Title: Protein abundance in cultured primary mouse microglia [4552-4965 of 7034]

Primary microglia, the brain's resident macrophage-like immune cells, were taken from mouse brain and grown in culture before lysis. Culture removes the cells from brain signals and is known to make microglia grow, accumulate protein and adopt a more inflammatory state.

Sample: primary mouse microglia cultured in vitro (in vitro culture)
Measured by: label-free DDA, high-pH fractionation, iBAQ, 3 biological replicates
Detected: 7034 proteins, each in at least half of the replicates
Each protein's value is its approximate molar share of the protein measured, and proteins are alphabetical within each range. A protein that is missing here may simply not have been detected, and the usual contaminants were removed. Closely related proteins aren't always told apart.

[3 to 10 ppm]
Abcb1a (ATP-dependent translocase ABCB1) [P21447]
Abcd2 (ATP-binding cassette sub-family D member 2) [Q61285]
Abhd17b (Alpha/beta hydrolase domain-containing protein 17B) [Q7M759]
Acod1 (Cis-aconitate decarboxylase) [P54987]
Akt2 (RAC-beta serine/threonine-protein kinase) [Q60823]
Anapc7 (Anaphase-promoting complex subunit 7) [Q9WVM3]
Ap5z1 (AP-5 complex subunit zeta-1) [Q3U829]
Arhgap24 (Rho GTPase-activating protein 24) [Q8C4V1]
Arhgef10l (Rho guanine nucleotide exchange factor 10-like protein) [A2AWP8]
Armh3 (Armadillo-like helical domain-containing protein 3) [Q6PD19]
Arpin (Arpin) [Q9D0A3]
Asf1a (Histone chaperone ASF1A) [Q9CQE6]
Atp11a (Phospholipid-transporting ATPase IH) [P98197]
Atp11c (Phospholipid-transporting ATPase 11C) [Q9QZW0]
Atp2b3 (Calcium-transporting ATPase) [A2ALL9]
Atrx (Transcriptional regulator ATRX) [Q61687]
B4galnt1 (Beta-1,4 N-acetylgalactosaminyltransferase 1) [Q09200]
Bad (Bcl2-associated agonist of cell death) [Q61337]
Brd3 (Bromodomain-containing protein 3) [Q8K2F0]
Castor2 (Cytosolic arginine sensor for mTORC1 subunit 2) [Q8CAB8]
Cbx8 (Chromobox protein homolog 8) [Q9QXV1]
Cdc34 (Ubiquitin-conjugating enzyme E2 R1) [Q8CFI2]
Cdk7 (Cyclin-dependent kinase 7) [Q03147]
Cldnd1 (Claudin domain-containing protein 1) [Q9CQX5]
Clp1 (Polyribonucleotide 5'-hydroxyl-kinase Clp1) [Q99LI9]
Clu (Clusterin) [Q06890]
Colec10 (Collectin-10) [Q8CF98]
Crot (Peroxisomal carnitine O-octanoyltransferase) [Q9DC50]
Ctr9 (RNA polymerase-associated protein CTR9 homolog) [Q62018]
Dapk3 (Death-associated protein kinase 3) [O54784]
Dbr1 (Lariat debranching enzyme) [Q923B1]
Dcaf10 (DDB1- and CUL4-associated factor 10) [A2AKB9]
Decr2 (Peroxisomal 2,4-dienoyl-CoA reductase [(3E)-enoyl-CoA-producing]) [Q9WV68]
Dhx36 (ATP-dependent DNA/RNA helicase DHX36) [Q8VHK9]
Dhx8 (ATP-dependent RNA helicase DHX8) [A2A4P0]
Dnaaf10 (Dynein axonemal assembly factor 10) [Q8BGF3]
Dnajc16 (DnaJ homolog subfamily C member 16) [Q80TN4]
Dnajc9 (DnaJ homolog subfamily C member 9) [Q91WN1]
Dnmt1 (DNA (cytosine-5)-methyltransferase 1) [P13864]
Dpagt1 (UDP-N-acetylglucosamine--dolichyl-phosphate N-acetylglucosaminephosphotransferase) [P42867]
Dph5 (Diphthine methyl ester synthase) [Q9CWQ0]
Dym (Dymeclin) [Q8CHY3]
Edem1 (ER degradation-enhancing alpha-mannosidase-like protein 1) [Q925U4]
Elf1 (ETS-related transcription factor Elf-1) [Q60775]
Enpep (Glutamyl aminopeptidase) [P16406]
Extl3 (Exostosin-like 3) [Q9WVL6]
F8a1 (40-kDa huntingtin-associated protein) [Q00558]
Fam177a1 (Protein FAM177A1) [Q8BR63]
Fhl2 (Four and a half LIM domains protein 2) [O70433]
Flcn (Folliculin) [Q8QZS3]
Folr1 (Folate receptor alpha) [P35846]
Fto (Alpha-ketoglutarate-dependent dioxygenase FTO) [Q8BGW1]
Ftsj3 (pre-rRNA 2'-O-ribose RNA methyltransferase FTSJ3) [Q9DBE9]
Gcc1 (GRIP and coiled-coil domain-containing protein 1) [Q9D4H2]
Gcc2 (GRIP and coiled-coil domain-containing protein 2) [Q8CHG3]
Gne (Bifunctional UDP-N-acetylglucosamine 2-epimerase/N-acetylmannosamine kinase) [Q91WG8]
Golim4 (Golgi integral membrane protein 4) [Q8BXA1]
Gpc1 (Glypican-1) [Q9QZF2]
Gpkow (G-patch domain and KOW motifs-containing protein) [Q56A08]
Gpr180 (Integral membrane protein GPR180) [Q8BPS4]
Gpx7 (Glutathione peroxidase 7) [Q99LJ6]
Gramd4 (GRAM domain-containing protein 4) [Q8CB44]
Gtf2e1 (General transcription factor IIE subunit 1) [Q9D0D5]
Hdac6 (Protein deacetylase HDAC6) [Q9Z2V5]
Ifitm2 (Interferon-induced transmembrane protein 2) [Q99J93]
Imp4 (U3 small nucleolar ribonucleoprotein protein IMP4) [Q8VHZ7]
Ints11 (Integrator complex subunit 11) [Q9CWS4]
Ints9 (Integrator complex subunit 9) [Q8K114]
Iqsec1 (IQ motif and SEC7 domain-containing protein 1) [Q8R0S2]
Irf9 (Interferon regulatory factor 9) [Q61179]
Isy1 (Pre-mRNA-splicing factor ISY1 homolog) [Q69ZQ2]
Itpr2 (Inositol 1,4,5-trisphosphate-gated calcium channel ITPR2) [Q9Z329]
Kat7 (Histone acetyltransferase KAT7) [Q5SVQ0]
Kctd10 (BTB/POZ domain-containing adapter for CUL3-mediated RhoA degradation protein 3) [Q922M3]
Khdrbs3 (KH domain-containing, RNA-binding, signal transduction-associated protein 3) [Q9R226]
Klhl6 (Kelch-like protein 6) [Q6V595]
Lrrc8a (Volume-regulated anion channel subunit LRRC8A) [Q80WG5]
Lrsam1 (E3 ubiquitin-protein ligase LRSAM1) [Q80ZI6]
Ltn1 (E3 ubiquitin-protein ligase listerin) [Q6A009]
Lyar (Cell growth-regulating nucleolar protein) [Q08288]
Mad1l1 (Mitotic spindle assembly checkpoint protein MAD1) [Q9WTX8]
Maged1 (Melanoma-associated antigen D1) [Q9QYH6]
Maip1 (m-AAA protease-interacting protein 1, mitochondrial) [Q8BHE8]
Mndal (Myeloid cell nuclear differentiation antigen-like protein) [D0QMC3]
Mobp (Myelin-associated oligodendrocyte basic protein) [Q9D2P8]
Mphosph6 (M-phase phosphoprotein 6) [Q9D1Q1]
Mrc2 (C-type mannose receptor 2) [Q64449]
Mrpl18 (Large ribosomal subunit protein uL18m) [Q9CQL5]
Mrpl32 (Large ribosomal subunit protein bL32m) [Q9DCI9]
Mrpl49 (Large ribosomal subunit protein mL49) [Q9CQ40]
Mrps18a (Large ribosomal subunit protein mL66) [Q99N85]
Mrtfb (Myocardin-related transcription factor B) [P59759]
Mtmr3 (Phosphatidylinositol-3,5-bisphosphate 3-phosphatase MTMR3) [Q8K296]
Mtss1 (Protein MTSS 1) [Q8R1S4]
Mylk (Myosin light chain kinase, smooth muscle) [Q6PDN3]
Naa16 (N-alpha-acetyltransferase 16, NatA auxiliary subunit) [Q9DBB4]
Nfxl1 (Nuclear transcription factor, X-box binding-like 1) [E9Q8I7]
Nle1 (Notchless protein homolog 1) [Q8VEJ4]
Nme7 (Nucleoside diphosphate kinase homolog 7) [Q9QXL8]
Noc2l (Nucleolar complex protein 2 homolog) [Q9WV70]
Nop9 (Nucleolar protein 9) [Q8BMC4]
Osbpl7 (Oxysterol-binding protein) [A2A716]
Parn (Poly(A)-specific ribonuclease PARN) [Q8VDG3]
Pdgfa (Platelet-derived growth factor subunit A) [P20033]
Pdrg1 (p53 and DNA damage-regulated protein 1) [P59048]
Phactr4 (Phosphatase and actin regulator 4) [Q501J7]
Pik3cd (Phosphatidylinositol 4,5-bisphosphate 3-kinase catalytic subunit delta isoform) [O35904]
Pik3r5 (Phosphoinositide 3-kinase regulatory subunit 5) [Q5SW28]
Pikfyve (1-phosphatidylinositol 3-phosphate 5-kinase) [Q9Z1T6]
Pilra/Pilrb2 (Paired immunoglobulin-like type 2 receptor alpha) [Q2YFS3]
Pisd (Phosphatidylserine decarboxylase proenzyme, mitochondrial) [Q8BSF4]
Pkn2 (Serine/threonine-protein kinase N2) [Q8BWW9]
Pou2f2 (POU domain, class 2, transcription factor 2) [Q00196]
Pus10 (tRNA pseudouridine synthase Pus10) [Q9D3U0]
Pus7 (Pseudouridylate synthase 7 homolog) [Q91VU7]
Qsox1 (Sulfhydryl oxidase 1) [Q8BND5]
Rabl3 (Rab-like protein 3) [Q9D4V7]
Rad50 (DNA repair protein RAD50) [P70388]
Ralgapb (Ral GTPase-activating protein subunit beta) [Q8BQZ4]
Rbmx (RNA-binding motif protein, X chromosome) [Q9WV02]
Rdh12 (Retinol dehydrogenase 12) [Q8BYK4]
Reep4 (Receptor expression-enhancing protein 4) [Q8K072]
Rell1 (RELT-like protein 1) [Q8K2J7]
Rfc5 (Replication factor C subunit 5) [Q9D0F6]
Rin3 (Ras and Rab interactor 3) [P59729]
Rmnd5a (E3 ubiquitin-protein ligase RMND5A) [Q80YQ8]
RO60 (RNA-binding protein Ro60) [O08848]
Rogdi (Protein rogdi homolog) [Q3TDK6]
Rrp1 (Ribosomal RNA processing protein 1 homolog A) [P56183]
Rtf2 (Replication termination factor 2) [Q99K95]
Rtp4 (Receptor-transporting protein 4) [Q9ER80]
Rufy2 (RUN and FYVE domain-containing protein 2) [Q8R4C2]
Samd9l (Sterile alpha motif domain-containing protein 9-like) [Q69Z37]
Sars2 (Serine--tRNA ligase, mitochondrial) [Q9JJL8]
Scaf11 (SR-related CTD-associated factor 11) [E9PZM7]
Scrib (Protein scribble homolog) [Q80U72]
Sec22a (Vesicle-trafficking protein SEC22a) [Q8BH47]
Sfxn5 (Sideroflexin-5) [Q925N0]
Sh3bp2 (SH3 domain-binding protein 2) [Q06649]
Slc2a5 (Solute carrier family 2, facilitated glucose transporter member 5) [Q9WV38]
Slc30a1 (Proton-coupled zinc antiporter SLC30A1) [Q60738]
Slc30a5 (Proton-coupled zinc antiporter SLC30A5) [Q8R4H9]
Slc30a6 (Zinc transporter 6) [Q8BJM5]
Slx9 (Ribosome biogenesis protein SLX9 homolog) [P58468]
Snapin (SNARE-associated protein Snapin) [Q9Z266]
Snta1 (Alpha-1-syntrophin) [Q61234]
Spin1 (Spindlin-1) [Q61142]
St14 (Suppressor of tumorigenicity 14 protein homolog) [P56677]
Stk25 (Serine/threonine-protein kinase 25) [Q9Z2W1]
Tbc1d23 (TBC1 domain family member 23) [Q8K0F1]
Tbc1d9 (TBC1 domain family member 9) [Q3UYK3]
Tdrp (Testis development-related protein) [Q8C5P7]
Tmem129 (E3 ubiquitin-protein ligase TM129) [Q8K304]
Tmem176b (Transmembrane protein 176B) [Q9R1Q6]
Tmem87b (Transmembrane protein 87B) [Q8BKU8]
Tmf1 (TATA element modulatory factor) [B9EKI3]
Trappc2 (Trafficking protein particle complex subunit 2) [Q9CQP2]
Trmt1l (tRNA (guanine(27)-N(2))-dimethyltransferase) [A2RSY6]
Trmt5 (tRNA (guanine(37)-N(1))-methyltransferase) [Q9D0C4]
Trmt61a (tRNA (adenine(58)-N(1))-methyltransferase catalytic subunit TRMT61A) [Q80XC2]
Tubb3 (Tubulin beta-3 chain) [Q9ERD7]
Tubgcp3 (Gamma-tubulin complex component 3) [P58854]
Ube2e3/Ube2e2 (Ubiquitin-conjugating enzyme E2 E3) [P52483]
Ubox5 (RING finger protein 37) [Q925F4]
Utp18 (U3 small nucleolar RNA-associated protein 18 homolog) [Q5SSI6]
Utp6 (U3 small nucleolar RNA-associated protein 6 homolog) [Q8VCY6]
Vps72 (Vacuolar protein sorting-associated protein 72 homolog) [Q62481]
Vrk3 (Serine/threonine-protein kinase VRK3) [Q8K3G5]
Wdfy3 (WD repeat and FYVE domain-containing protein 3) [Q6VNB8]
Zbtb25 (Zinc finger and BTB domain-containing protein 25) [G3UW50]
Zbtb8os (Protein archease) [Q505B7]
Zc3hc1 (Zinc finger C3HC-type protein 1) [Q80YV2]
Zdhhc21 (Palmitoyltransferase ZDHHC21) [Q9D270]
Zfp62 (Zinc finger protein 62) [Q8C827]
Znf638 (Zinc finger protein 638) [Q61464]

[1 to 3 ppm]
Abcb6 (ATP-binding cassette sub-family B member 6) [Q9DC29]
Abl2 (Tyrosine-protein kinase ABL2) [Q4JIM5]
Actr5 (Actin-related protein 5) [Q80US4]
Acyp2 (Acylphosphatase-2) [P56375]
Adck5 (Uncharacterized aarF domain-containing protein kinase 5) [Q80V03]
Afdn (Afadin) [Q9QZQ1]
Aldh1l1 (Cytosolic 10-formyltetrahydrofolate dehydrogenase) [Q8R0Y6]
Aldh1l2 (Mitochondrial 10-formyltetrahydrofolate dehydrogenase) [Q8K009]
Anapc1 (Anaphase-promoting complex subunit 1) [P53995]
Anapc2 (Anaphase-promoting complex subunit 2) [Q8BZQ7]
Anapc4 (Anaphase-promoting complex subunit 4) [Q91W96]
Angptl3 (Angiopoietin-related protein 3) [Q9R182]
Aoc3 (Amine oxidase [copper-containing] 3) [O70423]
Ap1g2 (AP-1 complex subunit gamma-like 2) [O88512]
Apbb2 (Amyloid beta precursor protein binding family B member 2) [Q9DBR4]
Arfip2 (Arfaptin-2) [Q8K221]
Arhgap31 (Rho GTPase-activating protein 31) [A6X8Z5]
Arhgef40 (Rho guanine nucleotide exchange factor 40) [Q3UPH7]
Baiap2 (BAR/IMD domain-containing adapter protein 2) [Q8BKX1]
Bcat1 (Branched-chain-amino-acid aminotransferase, cytosolic) [P24288]
Bckdhb (2-oxoisovalerate dehydrogenase subunit beta, mitochondrial) [Q6P3A8]
Bnip3 (BCL2/adenovirus E1B 19 kDa protein-interacting protein 3) [O55003]
Bnip3l (BCL2/adenovirus E1B 19 kDa protein-interacting protein 3-like) [Q9Z2F7]
Cacna2d1 (Voltage-dependent calcium channel subunit alpha-2/delta-1) [O08532]
Cacul1 (CDK2-associated and cullin domain-containing protein 1) [Q8R0X2]
Cant1 (Soluble calcium-activated nucleotidase 1) [Q8VCF1]
Ccdc91 (Coiled-coil domain-containing protein 91) [Q9D8L5]
Cdh11 (Cadherin-11) [P55288]
Cdk14 (Cyclin-dependent kinase 14) [O35495]
Cdkn2c (Cyclin-dependent kinase 4 inhibitor C) [Q60772]
Chpt1 (Cholinephosphotransferase 1) [Q8C025]
Clmn (Calmin) [Q8C5W0]
Coa6 (Cytochrome c oxidase assembly factor 6 homolog) [Q8BGD8]
Col12a1 (Collagen alpha-1(XII) chain) [Q60847]
Commd6 (COMM domain-containing protein 6) [Q3V4B5]
Commd9 (COMM domain-containing protein 9) [Q8K2Q0]
Coq3 (Ubiquinone biosynthesis O-methyltransferase, mitochondrial) [Q8BMS4]
Coq7 (NADPH-dependent 3-demethoxyubiquinone 3-hydroxylase, mitochondrial) [P97478]
Csnk1g3 (Casein kinase I isoform gamma-3) [Q8C4X2]
Cxcr4 (C-X-C chemokine receptor type 4) [P70658]
Cxxc1 (CXXC-type zinc finger protein 1) [Q9CWW7]
Ddhd1 (Phospholipase DDHD1) [Q80YA3]
Ddx20 (Probable ATP-dependent RNA helicase DDX20) [Q9JJY4]
Ddx27 (Probable ATP-dependent RNA helicase DDX27) [Q921N6]
Ddx56 (Probable ATP-dependent RNA helicase DDX56) [Q9D0R4]
Dst (Dystonin) [Q91ZU6]
Dtymk (Thymidylate kinase) [P97930]
Ehd3 (EH domain-containing protein 3) [Q9QXY6]
Eif5a2 (Eukaryotic translation initiation factor 5A-2) [Q8BGY2]
Elp5 (Elongator complex protein 5) [Q99L85]
Enpp2 (Autotaxin) [Q9R1E6]
Erf (ETS domain-containing transcription factor ERF) [P70459]
Fam120c (Constitutive coactivator of PPAR-gamma-like protein 2) [Q8C3F2]
Fam20c (Extracellular serine/threonine protein kinase FAM20C) [Q5MJS3]
Fam234a (Protein FAM234A) [Q8C0Z1]
Fam3a (Protein FAM3A) [Q9D8T0]
Fdft1 (Squalene synthase) [P53798]
Fer (Tyrosine-protein kinase Fer) [P70451]
Fmc1 (Protein FMC1 homolog) [Q9CR13]
Fryl (FRY like transcription coactivator) [F8VQ05]
Gbgt1 (Globoside alpha-1,3-N-acetylgalactosaminyltransferase 1) [Q8VI38]
Gemin5 (Gem-associated protein 5) [Q8BX17]
Gfap (Glial fibrillary acidic protein) [P03995]
Ghdc (GH3 domain-containing protein) [Q99J23]
Glipr1 (Glioma pathogenesis-related protein 1) [Q9CWG1]
Glmn (Glomulin) [Q8BZM1]
Glrx2 (Glutaredoxin-2, mitochondrial) [Q923X4]
Gna15 (Guanine nucleotide-binding protein subunit alpha-15) [P30678]
Gng5 (Guanine nucleotide-binding protein G(I)/G(S)/G(O) subunit gamma-5) [Q80SZ7]
Gpalpp1 (GPALPP motifs-containing protein 1) [Q69ZC8]
Gpc4 (Glypican-4) [P51655]
Gpr34 (Probable G-protein coupled receptor 34) [Q9R1K6]
Grwd1 (Glutamate-rich WD repeat-containing protein 1) [Q810D6]
Gtf2a1 (Transcription initiation factor IIA subunit 1) [Q99PM3]
Gtf3c2 (General transcription factor 3C polypeptide 2) [Q8BL74]
Gulp1 (PTB domain-containing engulfment adapter protein 1) [Q8K2A1]
Gxylt1 (Glucoside xylosyltransferase 1) [Q3UHH8]
Hacd4 (Very-long-chain (3R)-3-hydroxyacyl-CoA dehydratase 4) [A2AKM2]
Heatr1 (HEAT repeat-containing protein 1) [G3X9B1]
Hps3 (BLOC-2 complex member HPS3) [Q91VB4]
Hps5 (BLOC-2 complex member HPS5) [P59438]
Igsf8 (Immunoglobulin superfamily member 8) [Q8R366]
Ikbip (Inhibitor of nuclear factor kappa-B kinase-interacting protein) [Q9DBZ1]
Ing5 (Inhibitor of growth protein 5) [Q9D8Y8]
Inpp5f (Phosphatidylinositide phosphatase SAC2) [Q8CDA1]
Ints1 (Integrator complex subunit 1) [Q6P4S8]
Irak2 (Interleukin-1 receptor-associated kinase-like 2) [Q8CFA1]
Isca2 (Iron-sulfur cluster assembly 2 homolog, mitochondrial) [Q9DCB8]
Itpkb (Kinase) [B2RXC2]
Jtb (Protein JTB) [O88824]
Kank2 (KN motif and ankyrin repeat domain-containing protein 2) [Q8BX02]
Kat8 (Histone acetyltransferase KAT8) [Q9D1P2]
Kif1b (Kinesin-like protein KIF1B) [Q60575]
Klhl9 (Kelch-like protein 9) [Q6ZPT1]
Lag3 (Lymphocyte activation gene 3 protein) [Q61790]
Lama2 (Laminin subunit alpha-2) [Q60675]
Lamc1 (Laminin subunit gamma-1) [P02468]
Man2a2 (Alpha-mannosidase 2x) [Q8BRK9]
Map2k5 (Dual specificity mitogen-activated protein kinase kinase 5) [Q9WVS7]
Mbd1 (Methyl-CpG-binding domain protein 1) [Q9Z2E2]
Mcub (Calcium uniporter regulatory subunit MCUb, mitochondrial) [Q810S1]
Mepce (7SK snRNA methylphosphate capping enzyme) [Q8K3A9]
Mettl1 (tRNA (guanine-N(7)-)-methyltransferase) [Q9Z120]
Mgat4a (Alpha-1,3-mannosyl-glycoprotein 4-beta-N-acetylglucosaminyltransferase A) [Q812G0]
Mink1 (Misshapen-like kinase 1) [Q9JM52]
Mmtag2 (Multiple myeloma tumor-associated protein 2 homolog) [Q99LX5]
Mnat1 (CDK-activating kinase assembly factor MAT1) [P51949]
Mrpl10 (Large ribosomal subunit protein uL10m) [Q3TBW2]
Mrps14 (Small ribosomal subunit protein uS14m) [Q9CR88]
Mrps24 (Small ribosomal subunit protein uS3m) [Q9CQV5]
Msh2 (DNA mismatch repair protein Msh2) [P43247]
Mst1 (Hepatocyte growth factor-like protein) [P26928]
Mtmr14 (Phosphatidylinositol-3,5-bisphosphate 3-phosphatase MTMR14) [Q8VEL2]
Mtpap (Poly(A) RNA polymerase, mitochondrial) [Q9D0D3]
Mvb12b (Multivesicular body subunit 12B) [Q6KAU4]
Naa20 (N-alpha-acetyltransferase 20) [P61600]
Nbeal2 (Neurobeachin-like protein 2) [Q6ZQA0]
Nckap1 (Nck-associated protein 1) [P28660]
Nde1 (Nuclear distribution protein nudE homolog 1) [Q9CZA6]
Ndufaf3 (NADH dehydrogenase [ubiquinone] 1 alpha subcomplex assembly factor 3) [Q9JKL4]
Nfic (Nuclear factor 1 C-type) [P70255]
Ngly1 (Peptide-N(4)-(N-acetyl-beta-glucosaminyl)asparagine amidase) [Q9JI78]
Nmd3 (60S ribosomal export protein NMD3) [Q99L48]
Nmes1 (Normal mucosa of esophagus-specific gene 1 protein) [Q810Q5]
Nol11 (Nucleolar protein 11) [Q8BJW5]
Nop53 (Ribosome biogenesis protein NOP53) [Q8BK35]
Ntan1 (Protein N-terminal asparagine amidohydrolase) [Q64311]
Ntaq1 (Protein N-terminal glutamine amidohydrolase) [Q80WB5]
P33monox (Putative monooxygenase p33MONOX) [Q9DBN4]
Paxbp1 (PAX3- and PAX7-binding protein 1) [P58501]
Pbrm1 (Protein polybromo-1) [Q8BSQ9]
Pcolce (Procollagen C-endopeptidase enhancer 1) [Q61398]
Phf1 (PHD finger protein 1) [Q9Z1B8]
Pik3c2a (Phosphatidylinositol 4-phosphate 3-kinase C2 domain-containing subunit alpha) [Q61194]
Pnpla2 (Patatin-like phospholipase domain-containing protein 2) [Q8BJ56]
Pnpla8 (Calcium-independent phospholipase A2-gamma) [Q8K1N1]
Poglut2 (Protein O-glucosyltransferase 2) [Q9JHP7]
Polb (DNA polymerase beta) [Q8K409]
Pole3 (DNA polymerase epsilon subunit 3) [Q9JKP7]
Polr1f (DNA-directed RNA polymerase I subunit RPA43) [Q78WZ7]
Pop1 (Processing of precursor 1, ribonuclease P/MRP family, (S. cerevisiae)) [Q9D4G5]
Pop7 (Ribonuclease P protein subunit p20) [Q9DCH2]
Ppfibp2 (Liprin-beta-2) [O35711]
Ppil4 (Peptidyl-prolyl cis-trans isomerase-like 4) [Q9CXG3]
Ppp1r13b (Apoptosis-stimulating of p53 protein 1) [Q62415]
Pros1 (Vitamin K-dependent protein S) [Q08761]
Ptp4a1 (Protein tyrosine phosphatase type IVA 1) [Q63739]
Q3UE31 (Uncharacterized protein KIAA0930 homolog)
Q8C3W1 (Uncharacterized protein C1orf198 homolog)
Rab3a (Ras-related protein Rab-3A) [P63011]
Rab3ip (Rab-3A-interacting protein) [Q68EF0]
Ralbp1 (RalA-binding protein 1) [Q62172]
Rbm4 (RNA-binding protein 4) [Q8C7Q4]
Rbm5 (RNA-binding protein 5) [Q91YE7]
Retreg1 (Reticulophagy regulator 1) [Q8VE91]
Rfc3 (Replication factor C subunit 3) [Q8R323]
Rfc4 (Replication factor C subunit 4) [Q99J62]
Ric1 (Guanine nucleotide exchange factor subunit RIC1) [Q69ZJ7]
Rimoc1 (RAB7A-interacting MON1-CCZ1 complex subunit 1) [Q8BR90]
Rnf121 (E3 ubiquitin ligase Rnf121) [Q8R1Z9]
Rnf128 (E3 ubiquitin-protein ligase RNF128) [Q9D304]
Rnf135 (E3 ubiquitin-protein ligase RNF135) [Q9CWS1]
Rnf14 (E3 ubiquitin-protein ligase RNF14) [Q9JI90]
Rnf25 (E3 ubiquitin-protein ligase RNF25) [Q9QZR0]
Rprd1a (Regulation of nuclear pre-mRNA domain-containing protein 1A) [Q8VDS4]
Rprd2 (Regulation of nuclear pre-mRNA domain-containing protein 2) [Q6NXI6]
Rps6kb2 (Ribosomal protein S6 kinase beta-2) [Q9Z1M4]
Rras2 (Ras-related protein R-Ras2) [P62071]
Rrs1 (Ribosome biogenesis regulatory protein homolog) [Q9CYH6]
Sap130 (Histone deacetylase complex subunit SAP130) [Q8BIH0]
Scyl3 (Protein-associating with the carboxyl-terminal domain of ezrin) [Q9DBQ7]
Sema4d (Semaphorin-4D) [O09126]
Senp3 (Sentrin-specific protease 3) [Q9EP97]
Sh2b1 (SH2B adapter protein 1) [Q91ZM2]
Sharpin (Sharpin) [Q91WA6]
Slc25a30 (Kidney mitochondrial carrier protein 1) [Q9CR58]
Slc25a46 (Mitochondrial outer membrane protein SLC25A46) [Q9CQS4]
Slc30a9 (Proton-coupled zinc antiporter SLC30A9, mitochondrial) [Q5IRJ6]
Slc35b1 (Solute carrier family 35 member B1) [P97858]
Slc4a1ap (Solute carrier family 4 (anion exchanger), member 1, adaptor protein) [E9PX68]
Slc4a7 (Sodium bicarbonate cotransporter 3) [Q8BTY2]
Smarcc1 (SWI/SNF complex subunit SMARCC1) [P97496]
Smarcd1 (SWI/SNF-related matrix-associated actin-dependent regulator of chromatin subfamily D member 1) [Q61466]
Smim26 (Gene model 561, (NCBI)) [Q3V460]
Snip1 (Smad nuclear-interacting protein 1) [Q8BIZ6]
Spats2 (Spermatogenesis-associated serine-rich protein 2) [Q8K1N4]
Spg11 (Spatacsin) [Q3UHA3]
Srcap (Snf2-related CREBBP activator protein) [A0A087WNL7]
Stambpl1 (AMSH-like protease) [Q76N33]
Sun1 (SUN domain-containing protein 1) [Q9D666]
Supv3l1 (ATP-dependent RNA helicase SUPV3L1, mitochondrial) [Q80YD1]
Svil (Supervillin) [Q8K4L3]
Tbc1d24 (TBC1 domain family member 24) [Q3UUG6]
Tcp11l1 (T-complex protein 11-like protein 1) [Q8BTG3]
Terf2ip (Telomeric repeat-binding factor 2-interacting protein 1) [Q91VL8]
Tgtp1/Tgtp2 (T-cell-specific guanine nucleotide triphosphate-binding protein 1) [Q62293]
Timm22 (Mitochondrial import inner membrane translocase subunit Tim22) [Q9CQ85]
Timm29 (Mitochondrial import inner membrane translocase subunit Tim29) [Q8BGX2]
Tln2 (Talin-2) [Q71LX4]
Tmed8 (Protein TMED8) [Q3UHI4]
Tmem209 (Transmembrane protein 209) [Q8BRG8]
Tmem219 (Insulin-like growth factor-binding protein 3 receptor) [Q9D123]
Tmem41a (Transmembrane protein 41A) [Q9D8U2]
Tmem68 (DGAT1/2-independent enzyme synthesizing storage lipids) [Q9D850]
Tnfaip2 (Tumor necrosis factor alpha-induced protein 2) [Q61333]
Tnfrsf1b (Tumor necrosis factor receptor superfamily member 1B) [P25119]
Tnip1 (TNFAIP3-interacting protein 1) [Q9WUU8]
Tox4 (TOX high mobility group box family member 4) [Q8BU11]
Tp53bp1 (TP53-binding protein 1) [P70399]
Tpbg (Trophoblast glycoprotein) [Q9Z0L0]
Tpcn1 (Two pore calcium channel protein 1) [Q9EQJ0]
Tram2 (Translocating chain-associated membrane protein 2) [Q924Z5]
Trmu (Mitochondrial tRNA-specific 2-thiouridylase 1) [Q9DAT5]
Ttc38 (Tetratricopeptide repeat protein 38) [A3KMP2]
Ttc7a (Tetratricopeptide repeat protein 7A) [Q8BGB2]
Tubgcp2 (Gamma-tubulin complex component 2) [Q921G8]
Uap1 (UDP-N-acetylhexosamine pyrophosphorylase) [Q91YN5]
Ube2g2 (Ubiquitin-conjugating enzyme E2 G2) [P60605]
Uqcc1 (Ubiquinol-cytochrome c reductase complex assembly factor 1) [Q9CWU6]
Vcam1 (Vascular cell adhesion protein 1) [P29533]
Vsig4 (V-set and immunoglobulin domain containing 4) [F6TUL9]
Wapl (Wings apart-like protein homolog) [Q65Z40]
Wdr3 (WD repeat-containing protein 3) [Q8BHB4]
Wdr33 (pre-mRNA 3' end processing protein WDR33) [Q8K4P0]
Wdr36 (WD repeat domain 36) [Q3TAQ9]
Wdr55 (WD repeat-containing protein 55) [Q9CX97]
Xpo4 (Exportin-4) [Q9ESJ0]
Xrcc6 (X-ray repair cross-complementing protein 6) [P23475]
Xxylt1 (Xyloside xylosyltransferase 1) [Q3U4G3]
Ylpm1 (YLP motif-containing protein 1) [Q9R0I7]
Zcchc10 (Zinc finger CCHC domain-containing protein 10) [Q9CX48]
Zcchc17 (Zinc finger CCHC domain-containing protein 17) [Q9ESX4]
Znf330 (Zinc finger protein 330) [Q922H9]
Znf598 (E3 ubiquitin-protein ligase ZNF598) [Q80YR4]
Znf787 (Zinc finger protein 787) [Q8BIF9]
Znf800 (Zinc finger protein 800) [Q0VEE6]
Znf830 (Zinc finger protein 830) [Q8R1N0]
Znrf2 (E3 ubiquitin-protein ligase ZNRF2) [Q71FD5]
Zzef1 (Zinc finger ZZ-type and EF-hand domain-containing protein 1) [Q5SSH7]